== C4B63_18g171 – Putative ATP synthase, epsilon chain, Trypanosoma cruzi [A0A2V2VK02] ==

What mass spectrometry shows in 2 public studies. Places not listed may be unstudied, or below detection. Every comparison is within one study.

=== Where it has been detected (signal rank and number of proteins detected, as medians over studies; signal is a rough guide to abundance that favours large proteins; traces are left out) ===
trypomastigotes | rank 300 of 2300 (1 study)
cultured cells (Trypanosoma cruzi with Rattus norvegicus) | rank 1500 of 3100 (1 study)
cultured cells | rank 1900 of 3200 (1 study)

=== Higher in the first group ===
metacyclic trypomastigotes vs epimastigotes — Trypanosoma cruzi Sylvio X10 metacyclic trypomastigotes purified from culture vs Trypanosoma cruzi Sylvio X10 epimastigotes from axenic culture — 1.5× (n=4)